Title: SCO0382 GDP-mannose 6-dehydrogenase in Streptomyces coelicolor

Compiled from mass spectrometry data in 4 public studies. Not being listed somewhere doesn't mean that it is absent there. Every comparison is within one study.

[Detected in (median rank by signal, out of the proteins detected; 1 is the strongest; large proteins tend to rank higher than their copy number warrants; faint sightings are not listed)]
cultured cells; no. 840 of 1900 (3 studies, 570 to 910)

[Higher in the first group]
41 h vs 29 h after inoculation (after vs before phosphate depletion) — mycelium of Streptomyces coelicolor M145 from batch fermentations — 3.4x (n=3)
65 h vs 33 h after inoculation (after vs before phosphate depletion) — mycelium of Streptomyces coelicolor M1152 from batch fermentations — 3.5x (n=3)
strain 2H1A vs wild type — Streptomyces coelicolor colonies grown on SFM agar — 3.4x (n=3)
strain 8H1B vs wild type — Streptomyces coelicolor colonies grown on SFM agar — 2.5x (n=3)
strain 9H1B vs wild type — Streptomyces coelicolor colonies grown on SFM agar — 2.5x (n=3)